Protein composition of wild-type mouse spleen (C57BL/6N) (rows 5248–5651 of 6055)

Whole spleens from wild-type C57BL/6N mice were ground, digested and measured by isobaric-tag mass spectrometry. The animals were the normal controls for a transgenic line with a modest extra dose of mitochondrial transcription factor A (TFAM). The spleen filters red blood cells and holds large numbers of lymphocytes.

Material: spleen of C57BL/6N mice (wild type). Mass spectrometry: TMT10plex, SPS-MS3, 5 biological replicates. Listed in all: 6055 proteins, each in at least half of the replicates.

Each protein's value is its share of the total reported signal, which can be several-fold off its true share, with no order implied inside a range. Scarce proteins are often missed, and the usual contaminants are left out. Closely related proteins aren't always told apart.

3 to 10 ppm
symbol	protein_name
Aagab	Alpha- and gamma-adaptin-binding protein p34
Abl2	Tyrosine-protein kinase ABL2
Acot11	Acyl-coenzyme A thioesterase 11
Adgrg1	Adhesion G-protein coupled receptor G1
Adgrg3	Adhesion G protein-coupled receptor G3
Adgrl2	Adhesion G protein-coupled receptor L2
Adnp2	Activity-dependent neuroprotector homeobox protein 2
Ag2	Uncharacterized protein C11orf96 homolog
Agap1	Arf-GAP with GTPase, ANK repeat and PH domain-containing protein 1
Aldh3b1	Aldehyde dehydrogenase family 3 member B1
Ambra1	Activating molecule in BECN1-regulated autophagy protein 1
Angptl2	Angiopoietin-related protein 2
Ankrd12	Ankyrin repeat domain 12
Ankrd26	Ankyrin repeat domain-containing protein 26
Ankrd40	Ankyrin repeat domain-containing protein 40
Ankrd49	Ankyrin repeat domain-containing protein 49
Ano10	Anoctamin-10
Aplf	Aprataxin and PNK-like factor
Apoc4	Apolipoprotein C-IV
Arhgap10	Rho GTPase-activating protein 10
Arhgap24	Rho GTPase-activating protein 24
Arhgap26	Rho GTPase-activating protein 26
Arid5a	AT-rich interactive domain-containing protein 5A
Arih2	E3 ubiquitin-protein ligase ARIH2
Ascc1	Activating signal cointegrator 1 complex subunit 1
Asxl2	Putative Polycomb group protein ASXL2
Atp11b	Phospholipid-transporting ATPase IF
Atp6ap1	V-type proton ATPase subunit S1
Atrip	ATR-interacting protein
Axin1	Axin-1
B3galt6	Beta-1,3-galactosyltransferase 6
Bak1	Bcl-2 homologous antagonist/killer
Bcl2l1	Bcl-2-like protein 1
Bcl2l11	Bcl-2-like protein 11
Blzf1	Golgin-45
Btla	B- and T-lymphocyte attenuator
Bub1b	Mitotic checkpoint serine/threonine-protein kinase BUB1 beta
Caap1	Caspase activity and apoptosis inhibitor 1
Camk2n1/Camk2n2	Calcium/calmodulin-dependent protein kinase II inhibitor 1
Camkk2	Calcium/calmodulin-dependent protein kinase kinase 2
Camsap1	Calmodulin-regulated spectrin-associated protein 1
Capn5	Calpain-5
Card9	Caspase recruitment domain-containing protein 9
Casp2	Caspase-2
Casp9	Caspase-9
Ccdc97	Coiled-coil domain-containing protein 97
Ccn2	CCN family member 2
Ccnh	Cyclin-H
Ccsap	Centriole, cilia and spindle-associated protein
Cd19	B-lymphocyte antigen CD19
Cd300lf	CMRF35-like molecule 1
Cd3e	T-cell surface glycoprotein CD3 epsilon chain
Cdc16	Cell division cycle protein 16 homolog
Cdc23	Cell division cycle protein 23 homolog
Cdc27	Cell division cycle protein 27 homolog
Cdc42ep5	Cdc42 effector protein 5
Cdc42se2	CDC42 small effector protein 2
Cds2	Phosphatidate cytidylyltransferase 2
Cenpt	Centromere protein T
Cep43	Centrosomal protein 43
Cep68	Centrosomal protein of 68 kDa
Cep85	Centrosomal protein of 85 kDa
Cfap97	Cilia- and flagella-associated protein 97
Chchd4	Mitochondrial intermembrane space import and assembly protein 40
Chd9	Chromodomain-helicase-DNA-binding protein 9
Chkb	Choline/ethanolamine kinase
Chm/Chml	Rab proteins geranylgeranyltransferase component A 1
Chtf18	Chromosome transmission fidelity protein 18 homolog
Clcn3	H(+)/Cl(-) exchange transporter 3
Cnnm3	Metal transporter CNNM3
COA4	Cytochrome c oxidase assembly factor 4 homolog, mitochondrial
Cog7	Conserved oligomeric Golgi complex subunit 7
Coq8b	Atypical kinase COQ8B, mitochondrial
Cpn1	Carboxypeptidase N catalytic chain
Cracd	Capping protein-inhibiting regulator of actin dynamics
Crlf2	Cytokine receptor-like factor 2
Crym	Ketimine reductase mu-crystallin
Ctc1	CST complex subunit CTC1
Ctla2b	Protein CTLA-2-beta
Ctnnbip1	Beta-catenin-interacting protein 1
Ctsf	Cathepsin F
Daglb	Diacylglycerol lipase-beta
Dbh	Dopamine beta-hydroxylase
Dbr1	Lariat debranching enzyme
Dcaf6	DDB1- and CUL4-associated factor 6
Dck	Deoxycytidine kinase
Derl1	Derlin-1
Dhrs3	Short-chain dehydrogenase/reductase 3
Dhx35	Probable ATP-dependent RNA helicase DHX35
Dicer1	Endoribonuclease Dicer
Dmbt1	Scavenger receptor cysteine-rich domain-containing protein DMBT1
Dock4	Dedicator of cytokinesis protein 4
Dock6	Dedicator of cytokinesis protein 6
Eapp	E2F-associated phosphoprotein
Eeig1	Early estrogen-induced gene 1 protein
Egln1	Egl nine homolog 1
Eif1b	Eukaryotic translation initiation factor 1b
Eif4e2	Eukaryotic translation initiation factor 4E type 2
Eogt	EGF domain-specific O-linked N-acetylglucosamine transferase
Eps8l1	Epidermal growth factor receptor kinase substrate 8-like protein 1
Erg	Transcriptional regulator ERG
Exosc5	Exosome complex component RRP46
Fam76a	Protein FAM76A
Fam98c	Family with sequence similarity 98, member C
Far1	Fatty acyl-CoA reductase 1
Fbxo6	F-box only protein 6
Fcf1	rRNA-processing protein FCF1 homolog
Fcgrt	IgG receptor FcRn large subunit p51
Fchsd1	F-BAR and double SH3 domains protein 1
Fcrl1	Fc receptor-like protein 1
Fcrl5	Fc receptor-like protein 5
Fhip1b	FHF complex subunit HOOK-interacting protein 1B
Flywch1	FLYWCH-type zinc finger-containing protein 1
Fnbp1l	Formin-binding protein 1-like
Foxp4	Forkhead box protein P4
Fxn	Frataxin, mitochondrial
Galnt1	Polypeptide N-acetylgalactosaminyltransferase 1
Galnt2	Polypeptide N-acetylgalactosaminyltransferase 2
Gas6	Growth arrest-specific protein 6
Gatad1	GATA zinc finger domain-containing protein 1
Gfer	FAD-linked sulfhydryl oxidase ALR
Gfi1b	Zinc finger protein Gfi-1b
Glcci1	Glucocorticoid-induced transcript 1 protein
Gmnn	Geminin
Gng7	Guanine nucleotide-binding protein G(I)/G(S)/G(O) subunit gamma-7
Gpc4	Glypican-4
Gtf2h1	General transcription factor IIH subunit 1
Gtf2h2	General transcription factor IIH subunit 2
Hat1	Histone acetyltransferase type B catalytic subunit
Haus4	HAUS augmin-like complex subunit 4
Hdac4	Histone deacetylase 4
Herc4	Probable E3 ubiquitin-protein ligase HERC4
Hgh1	Protein HGH1 homolog
Hjurp	Holliday junction recognition protein
Hmces	Abasic site processing protein HMCES
Hmgn3	High mobility group nucleosome-binding domain-containing protein 3
Hmgxb4	High mobility group protein 2-like 1
Hus1	Checkpoint protein HUS1
Iah1	Isoamyl acetate-hydrolyzing esterase 1 homolog
Iap	IgE-binding protein
Ice1	Little elongation complex subunit 1
Ifi211	Interferon-activable protein 211
Ifnar2	Interferon alpha/beta receptor 2
Ifrd1	Interferon-related developmental regulator 1
Ift20	Intraflagellar transport protein 20 homolog
Ighv4-1	Immunoglobulin heavy variable 4-1
Igkv3-2	Ig kappa chain V-III region PC 2880/PC 1229
Il1rn	Interleukin-1 receptor antagonist protein
Imp3	U3 small nucleolar ribonucleoprotein protein IMP3
Ints1	Integrator complex subunit 1
Ints3	Integrator complex subunit 3
Ip6k1	Inositol hexakisphosphate kinase 1
Iqce	IQ domain-containing protein E
Irs2	Insulin receptor substrate 2
Itfg1	T-cell immunomodulatory protein
Itga3	Integrin alpha-3
Itpk1	Inositol-tetrakisphosphate 1-kinase
Itprip	Inositol 1,4,5-trisphosphate receptor-interacting protein
Ivns1abp	Influenza virus NS1A-binding protein homolog
Jagn1	Protein jagunal homolog 1
Kansl2	KAT8 regulatory NSL complex subunit 2
Kat2a/Kat2b	Histone acetyltransferase KAT2A
Kat5	Histone acetyltransferase KAT5
Kcmf1	E3 ubiquitin-protein ligase KCMF1
Kctd14	Potassium channel tetramerisation domain containing 14
Kdsr	3-ketodihydrosphingosine reductase
Kiaa0319l	Dyslexia-associated protein KIAA0319-like protein
Kiaa0753	Protein moonraker
Klf2	Krueppel-like factor 2
Klk1/Klk1b3	Kallikrein-1
L3mbtl3	Lethal(3)malignant brain tumor-like protein 3
Lag3	Lymphocyte activation gene 3 protein
Lage3	EKC/KEOPS complex subunit Lage3
Lair1	Leukocyte-associated immunoglobulin-like receptor 1
Lemd3	Inner nuclear membrane protein Man1
Lgals8	Galectin-8
Lix1l	LIX1-like protein
Lnx2	Ligand of Numb protein X 2
Lrsam1	E3 ubiquitin-protein ligase LRSAM1
Lsm5	U6 snRNA-associated Sm-like protein LSm5
Ly75	Lymphocyte antigen 75
Lysmd1	LysM and putative peptidoglycan-binding domain-containing protein 1
Magt1	Dolichyl-diphosphooligosaccharide--protein glycosyltransferase subunit MAGT1
Map2k7	Dual specificity mitogen-activated protein kinase kinase 7
Map3k2	Mitogen-activated protein kinase kinase kinase 2
Mbip	MAP3K12-binding inhibitory protein 1
Mblac1	Metallo-beta-lactamase domain-containing protein 1
Med1	Mediator of RNA polymerase II transcription subunit 1
Med13	Mediator of RNA polymerase II transcription subunit 13
Med21	Mediator of RNA polymerase II transcription subunit 21
Mien1	Migration and invasion enhancer 1
Mios	GATOR2 complex protein MIOS
Mknk1	MAP kinase-interacting serine/threonine-protein kinase 1
Mlh1	DNA mismatch repair protein Mlh1
Mllt1	Btk-PH-domain binding protein
Mme	Neprilysin
Mrc2	C-type mannose receptor 2
Mrps10	Small ribosomal subunit protein uS10m
Mtmr14	Phosphatidylinositol-3,5-bisphosphate 3-phosphatase MTMR14
Naa35	N-alpha-acetyltransferase 35, NatC auxiliary subunit
Nabp1	SOSS complex subunit B2
Ncbp2as2	Ncbp2 antisense 2 (head to head)
Ncoa1	Nuclear receptor coactivator 1
Ndc1	Nucleoporin NDC1
Ndufaf8	NADH dehydrogenase [ubiquinone] 1 alpha subcomplex assembly factor 8
Nectin2	Nectin-2
Neil1	Endonuclease 8-like 1
Nfix	Nuclear factor 1 X-type
Nip7	60S ribosome subunit biogenesis protein NIP7 homolog
Nkapd1	NKAP domain containing 1
Nle1	Notchless protein homolog 1
Noc4l	Nucleolar complex protein 4 homolog
Nol9	Polynucleotide 5'-hydroxyl-kinase NOL9
Nr1h3	Oxysterols receptor LXR-alpha
Nrde2	Nuclear exosome regulator NRDE2
Nsl1	Kinetochore-associated protein NSL1 homolog
Nudt16l1	Tudor-interacting repair regulator protein
Nup188	Nucleoporin NUP188
Nup85	Nuclear pore complex protein Nup85
Nxn	Nucleoredoxin
Orc3	Origin recognition complex subunit 3
Orc4	Origin recognition complex subunit 4
Osbpl5	Oxysterol-binding protein-related protein 5
Oxa1l	Mitochondrial inner membrane protein OXA1L
Oxld1	Oxidoreductase-like domain-containing protein 1
P01666	Ig kappa chain V-III region PC 7183
P3h1	Prolyl 3-hydroxylase 1
Paip1	Polyadenylate-binding protein-interacting protein 1
Pals1	Protein PALS1
Pan3	PAN2-PAN3 deadenylation complex subunit Pan3
Pard6b	Partitioning defective 6 homolog beta
Pask	PAS domain-containing serine/threonine-protein kinase
Paxip1	PAX-interacting protein 1
Pcgf6	Polycomb group RING finger protein 6
Pdcl	Phosducin-like protein
Pdf	Peptide deformylase, mitochondrial
Pex16	Peroxisomal membrane protein PEX16
Pex5l	PEX5-related protein
Pfkfb4	6-phosphofructo-2-kinase/fructose-2,6-bisphosphatase 4
Pgghg	Protein-glucosylgalactosylhydroxylysine glucosidase
Pgm2l1	Glucose 1,6-bisphosphate synthase
Pgs1	CDP-diacylglycerol--glycerol-3-phosphate 3-phosphatidyltransferase, mitochondrial
Phf11	PHD finger protein 11
Pi4k2a	Phosphatidylinositol 4-kinase type 2-alpha
Pigs	GPI-anchor transamidase component PIGS
Pip5k1a	Phosphatidylinositol 4-phosphate 5-kinase type-1 alpha
Pja1	E3 ubiquitin-protein ligase Praja-1
Pkd2	Polycystin-2
Pkig	cAMP-dependent protein kinase inhibitor gamma
Plekhg3	Pleckstrin homology domain-containing family G member 3
Plod3	Multifunctional procollagen lysine hydroxylase and glycosyltransferase LH3
Plxnb1	Plexin-B1
Pnpla2	Patatin-like phospholipase domain-containing protein 2
Poc5	Centrosomal protein POC5
Polr1h	DNA-directed RNA polymerase I subunit RPA12
Polr2j	DNA-directed RNA polymerase II subunit RPB11
Pomp	Proteasome maturation protein
Ppcdc	Phosphopantothenoylcysteine decarboxylase
Ppdpf	Pancreatic progenitor cell differentiation and proliferation factor
Ppp1r13b	Apoptosis-stimulating of p53 protein 1
Ppp1r37	Protein phosphatase 1 regulatory subunit 37
Prc1	Protein regulator of cytokinesis 1
Prdm10	PR domain zinc finger protein 10
Prim1	DNA primase small subunit
Prkdc	DNA-dependent protein kinase catalytic subunit
Prpf38a	Pre-mRNA-splicing factor 38A
Prpf39	Pre-mRNA-processing factor 39
Ptcd1	Pentatricopeptide repeat-containing protein 1, mitochondrial
Ptpn13	Tyrosine-protein phosphatase non-receptor type 13
Ptpra	Receptor-type tyrosine-protein phosphatase alpha
Pyurf	Protein preY, mitochondrial
Q5XFZ0	UPF0711 protein C18orf21 homolog
Q8BGC1	UPF0489 protein C5orf22 homolog
Q8C5K5	Uncharacterized protein CXorf38 homolog
Qsox1	Sulfhydryl oxidase 1
R3hcc1l	Coiled-coil domain-containing protein R3HCC1L
R3hdm2	R3H domain-containing protein 2
Rab33b	Ras-related protein Rab-33B
Rab3ip	Rab-3A-interacting protein
Racgap1	Rac GTPase-activating protein 1
Rad17	Cell cycle checkpoint protein RAD17
Rad18	E3 ubiquitin-protein ligase RAD18
Rad54l2	Helicase ARIP4
Ralgapa2	Ral GTPase-activating protein subunit alpha-2
Rasal2	RAS protein activator like 2
Rbfa	Putative ribosome-binding factor A, mitochondrial
Rbfox2	RNA binding protein fox-1 homolog 2
Rcor3	REST corepressor 3
Rex1bd	Required for excision 1-B domain-containing protein
Rgs12	Regulator of G-protein signaling 12
Rgs2	Regulator of G-protein signaling 2
Ripor3	RIPOR family member 3
Rit1	GTP-binding protein Rit1
Rlim	E3 ubiquitin-protein ligase RLIM
Rnf135	E3 ubiquitin-protein ligase RNF135
Rnf146	E3 ubiquitin-protein ligase RNF146
Rnf216	E3 ubiquitin-protein ligase RNF216
Rnf34	E3 ubiquitin-protein ligase RNF34
Rnf7	RING-box protein 2
RO60	RNA-binding protein Ro60
Rogdi	Protein rogdi homolog
Rsad2	S-adenosylmethionine-dependent nucleotide dehydratase RSAD2
Rsl24d1	Probable ribosome biogenesis protein RLP24
Rubcn	RUN domain and cysteine-rich domain containing, Beclin 1-interacting protein
Rwdd4	RWD domain-containing protein 4
Rybp	RING1 and YY1-binding protein
Saa2	Serum amyloid A-2 protein
Sacs	Sacsin
Sar1b	Small COPII coat GTPase SAR1B
Scaf4	SR-related and CTD-associated factor 4
Sclt1	Sodium channel and clathrin linker 1
Scrn1	Secernin-1
Sel1l	Protein sel-1 homolog 1
Senp8	Sentrin-specific protease 8
Sgf29	SAGA-associated factor 29
Sh2d4a	SH2 domain-containing protein 4A
Sh3bp5l	SH3 domain-binding protein 5-like
Sharpin	Sharpin
Sigirr	Single Ig IL-1-related receptor
Sipa1l2	Signal-induced proliferation-associated 1-like protein 2
Slc14a1	Urea transporter 1
Slc25a35	Solute carrier family 25 member 35
Slc4a2	Anion exchange protein 2
Slfn5	Schlafen family member 5
Snapc4	snRNA-activating protein complex subunit 4
Snrnp48	U11/U12 small nuclear ribonucleoprotein 48 kDa protein
Snx13	Sorting nexin-13
Snx21	Sorting nexin-21
Sos1	Son of sevenless homolog 1
Spindoc	Spindlin interactor and repressor of chromatin-binding protein
Sppl2a	Signal peptide peptidase-like 2A
Srgn	Serglycin
Stx18	Syntaxin-18
Sumf1	Formylglycine-generating enzyme
Sumf2	Inactive C-alpha-formylglycine-generating enzyme 2
Syn1	Synapsin-1
Szt2	KICSTOR complex protein SZT2
Tada2b	Transcriptional adaptor 2B
Taf12	Transcription initiation factor TFIID subunit 12
Taf6l	TAF6-like RNA polymerase II p300/CBP-associated factor-associated factor 65 kDa subunit 6L
Taf9b	Transcription initiation factor TFIID subunit 9B
Tatdn3	Putative deoxyribonuclease TATDN3
Tbc1d22b	TBC1 domain family, member 22B
Tbc1d31	TBC1 domain family member 31
Tbl1xr1	F-box-like/WD repeat-containing protein TBL1XR1
Tbl3	Transducin beta-like protein 3
Tcf25	Ribosome quality control complex subunit TCF25
Tespa1	Protein TESPA1
Them4	Acyl-coenzyme A thioesterase THEM4
Tle4/Tle2/Tle1	Transducin-like enhancer protein 4
Tlr3	Toll-like receptor 3
Tmco1	Calcium load-activated calcium channel
Tmem175	Endosomal/lysosomal proton channel TMEM175
Tmem201	Transmembrane protein 201
Tmem87a	Transmembrane protein 87A
Tnfaip2	Tumor necrosis factor alpha-induced protein 2
Tnpo3	Transportin-3
Tonsl	Tonsoku-like protein
Tor1aip2	Torsin-1A-interacting protein 2
Tor4a	Torsin-4A
Traf6	TNF receptor-associated factor 6
Trit1	tRNA dimethylallyltransferase
Tspyl1	Testis-specific Y-encoded-like protein 1
Ttc14	Tetratricopeptide repeat protein 14
Ttf2	Transcription termination factor 2
Tubgcp6	Gamma-tubulin complex component 6
Txnip	Thioredoxin-interacting protein
U2af1l4	Splicing factor U2AF 26 kDa subunit
Ube2a	Ubiquitin-conjugating enzyme E2 A
Ube2q2	Ubiquitin-conjugating enzyme E2 Q2
Ube2r2	Ubiquitin-conjugating enzyme E2 R2
Ubn2	Ubinuclein-2
Ubr1	E3 ubiquitin-protein ligase UBR1
Ubr3	E3 ubiquitin-protein ligase UBR3
Ubxn2a	UBX domain-containing protein 2A
Ufm1	Ubiquitin-fold modifier 1
Urm1	Ubiquitin-related modifier 1
Utp4	U3 small nucleolar RNA-associated protein 4 homolog
Uxs1	UDP-glucuronic acid decarboxylase 1
Vasn	Vasorin
Vps37c	Vacuolar protein sorting-associated protein 37C
Washc5	WASH complex subunit 5
Wdr53	WD repeat-containing protein 53
Wdr59	GATOR2 complex protein WDR59
Wrn	Bifunctional 3'-5' exonuclease/ATP-dependent helicase WRN
Wwox	WW domain-containing oxidoreductase
Xpc	DNA repair protein complementing XP-C cells homolog
Xpnpep3	Xaa-Pro aminopeptidase 3
Yipf4	Protein YIPF4
Yipf6	Protein YIPF6
Yod1	Ubiquitin thioesterase OTU1
Zbtb11	Zinc finger and BTB domain-containing protein 11
Zdhhc20	Palmitoyltransferase ZDHHC20
Zdhhc5	Palmitoyltransferase ZDHHC5
Zfand2b	AN1-type zinc finger protein 2B
Zfp236	Zinc finger protein 236
Zfp362	Zinc finger protein 362
Zfyve16	Zinc finger FYVE domain-containing protein 16
Zhx3	Zinc fingers and homeoboxes protein 3
Zmiz1	Zinc finger MIZ domain-containing protein 1
Znf106	Zinc finger protein 106
Znf608	Zinc finger protein 608
Znf629	Zinc finger protein 629
Znf691	Zinc finger protein 691